## Mus musculus Protein phosphatase 1 regulatory inhibitor subunit 16B (Ppp1r16b)

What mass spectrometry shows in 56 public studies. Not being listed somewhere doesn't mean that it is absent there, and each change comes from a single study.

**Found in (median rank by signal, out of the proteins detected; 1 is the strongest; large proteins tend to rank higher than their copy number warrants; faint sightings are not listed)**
  Purkinje cells; rank 1400 of 2600 (1 study)
  cerebellum; rank 2100 of 6000 (7 studies, 1400 to 3400)
  MII oocytes; rank 2100 of 5200 (2 studies, 1100 to 3100)
  late 1-cell embryo; rank 2500 of 5200 (2 studies, 1500 to 3500)
  dentate gyrus; rank 2500 of 4700 (1 study)
  late 2-cell embryo; rank 2600 of 5200 (2 studies, 1900 to 3400)
  striatum; rank 3300 of 7200 (4 studies, 2400 to 3800)
  brain; rank 3800 of 6900 (11 studies, middle half 3700 to 4000)
  lung; rank 3400 of 5000 (2 studies, 3300 to 3500)
  prefrontal cortex; rank 4000 of 6400 (1 study)
  hippocampus; rank 4100 of 6600 (8 studies, middle half 3800 to 4400)
  glomerulus; rank 4100 of 6300 (1 study)
  cerebral cortex; rank 4300 of 6800 (4 studies, 2000 to 4500)
  kidney; rank 5900 of 11000 (1 study)
  hippocampal neurons; rank 5200 of 8000 (1 study)
  B cells; rank 5100 of 7500 (1 study)
  CD8+ T cells; rank 5400 of 7900 (1 study)
  glomeruli; rank 6200 of 9700 (1 study)
  thalamus; rank 6100 of 8800 (1 study)
  liver; rank 6800 of 11000 (1 study)

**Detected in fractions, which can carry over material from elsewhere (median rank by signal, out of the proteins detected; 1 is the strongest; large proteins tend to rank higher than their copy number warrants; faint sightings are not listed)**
  T-cell blasts, exosomes; rank 530 of 3100 (1 study)
  brain and spinal cord, myelin; rank 1100 of 4400 (1 study)
  lung, nuclear extract; rank 2100 of 7400 (1 study)

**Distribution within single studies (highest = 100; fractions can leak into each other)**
  cerebellum 100, hippocampus 31, cerebral cortex 29
  brain 100, kidney 34, liver 22
  cerebellum 100, striatum 44, frontal cortex 35, hippocampus 35, down to tectum 27

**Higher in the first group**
  primary B cells from mouse lymph nodes, activated in culture | LPS + IL-4 stimulation vs naive | 13× (n=3)
  primary B cells from mouse lymph nodes | activated vs naive | 2.9× (n=3)
  CD19+ B cells sorted from lymph nodes of adult C57BL/6 mice | LPS and IL-4 (24 h) vs naive | 4.7× (n=3)
  splenic CD23+ B cells from mice, purified and stimulated in vitro | TLR9 ligand added vs none, in wild-type B cells stimulated with anti-IgM and anti-CD40 | 1.7× (n=4)
  splenic CD23+ B cells from mice, purified and stimulated in vitro | TLR9 ligand added vs none, in Rock1 knockout B cells stimulated with anti-IgM and anti-CD40 | 1.8× (n=4)
  B cells purified from lymph nodes of adult C57BL/6 mice | anti-CD40 + IL-4 (40 h) vs naive | 3.5× (n=3)
  myelin purified from brains of mice | Fa2h knockout vs wild type, at 13 months of age | 1.3× (n=3)
  brain of C57BL/6J mice | 4 weeks vs 1 week of age | 10× (n=9)

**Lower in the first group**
  corpus callosum of mice | lysolecithin lesion at 7 dpi vs no injection | quantified only in 0 dpi control (n=4)
  corpus callosum of mice | lysolecithin lesion at 14 dpi vs no injection | 1.7× (n=5)
  primary cortical neurons cultured from E16.5 C57BL/6 mouse embryos | NMDA-induced chemical LTD vs untreated | 1.4× (n=4)
  in vitro activated cytotoxic T lymphocytes from mouse, maintained in IL-2 | cycloheximide vs none, during 4.5 h anti-CD3 restimulation, Usp30 knockout | 3.1× (n=4)
  lung of adult C57BL/6J mice | bleomycin (21 days) vs PBS, in wild type | 1.4× (n=3)
  splenic B cells from adult C57BL/6J mice | fluvastatin pre-treatment vs none, both LPS + IL-4 in normal medium | 4.7× (n=4)
  splenic B cells from adult C57BL/6J mice | fluvastatin pre-treatment vs none, both LPS + IL-4 in cholesterol-free medium | 5.2× (n=4)

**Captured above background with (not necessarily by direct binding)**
  streptavidin pull-downs of biotinylated proteins from mouse cortical neurons | PSD95 turboID vs cytosolic turboID | 5.5× (n=2)
  streptavidin pull-downs of biotinylated proteins from mouse cortical neurons | PSD95 turboID vs no turboID | quantified only in PSD95 turboID (n=2)
  biotinylated proteins captured from hippocampal CA1 pyramidal neurons of mice | PSD95 intrabody-TurboID vs control TurboID, wild-type mice, 1 month | 6.3× (n=4)
  biotinylated proteins captured from hippocampal CA1 pyramidal neurons of mice | PSD95 intrabody-TurboID vs control TurboID, AppNL-G-F mice, 1 month | 7× (n=4)
  biotinylated proteins captured from hippocampal CA1 pyramidal neurons of mice | PSD95 intrabody-TurboID vs control TurboID, wild-type mice, 6 months | 5.6× (n=4)
  biotinylated proteins captured from hippocampal CA1 pyramidal neurons of mice | PSD95 intrabody-TurboID vs control TurboID, AppNL-G-F mice, 6 months | 7.8× (n=4); this study has 3 more such comparisons
  streptavidin pull-downs from somatosensory cortex of Tlx3-Cre mice (layer 5 IT neurons) | PSD-targeted TurboID vs no TurboID | quantified only in Tlx3 PSD (n=2)
  streptavidin pull-downs from somatosensory cortex of Tlx3-Cre mice (layer 5 IT neurons) | PSD-targeted TurboID vs cytoplasmic TurboID | 9.8× (n=3)
  streptavidin pull-downs from somatosensory cortex of Sim1-Cre mice (layer 5 PT neurons) | PSD-targeted TurboID vs no TurboID | quantified only in Sim1 PSD (n=2)
  streptavidin pull-downs from somatosensory cortex of Sim1-Cre mice (layer 5 PT neurons) | PSD-targeted TurboID vs cytoplasmic TurboID | 6× (n=3)

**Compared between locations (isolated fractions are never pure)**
  Mus musculus synaptic membranes | cerebellum vs hippocampus, males | 5.6× higher (n=4)
  Mus musculus | cerebellum vs frontal cortex | 2.8× higher (n=8)
  Mus musculus | kidney vs brain | 3× lower (n=2)
  Mus musculus | liver vs brain | 4.7× lower (n=2)
  Mus musculus nuclear extract | lung vs liver, ZT7 | quantified only in Lung ZT7 (n=3)
  Mus musculus nuclear extract | lung vs liver, ZT10 | quantified only in Lung ZT10 (n=3)
  Mus musculus T-cell blasts | TIS vs parental cell lysate | quantified only in CD4 TIS (n=3)
  Mus musculus T-cell blasts | exosomes vs parental cell lysate | quantified only in CD4 exosomes (n=3)
  Mus musculus T-cell blasts | TIS vs parental cell lysate | 52× higher (n=3)
  Mus musculus T-cell blasts | exosomes vs parental cell lysate | 100× higher (n=3)

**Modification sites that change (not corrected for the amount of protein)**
  S477 phosphorylation (Q8VHQ3): hippocampus of adult male C57BL/6N mice | pilocarpine-induced status epilepticus vs mock treatment, both 4 h after, diazepam given to both | 1.4× lower (n=4)
  S477 phosphorylation (Q8VHQ3): hippocampus of adult male C57BL/6N mice | pilocarpine-induced status epilepticus vs mock treatment, both 24 h after, diazepam given to both | 1.4× lower (n=4)